## Chlorocebus sabaeus FRMD8 – FERM domain containing 8

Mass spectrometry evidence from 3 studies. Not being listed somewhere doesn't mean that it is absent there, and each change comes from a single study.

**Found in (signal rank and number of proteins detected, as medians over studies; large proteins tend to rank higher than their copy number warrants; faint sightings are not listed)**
  Vero E6 cells  no. 2200 of 5100 (2 studies, 760 to 3600)
  Vero E6 cells (Chlorocebus sabaeus with Severe acute respiratory syndrome coronavirus 2)  no. 2400 of 5200 (2 studies, 980 to 3800)
  COS-7 cells  no. 3700 of 7900 (1 study)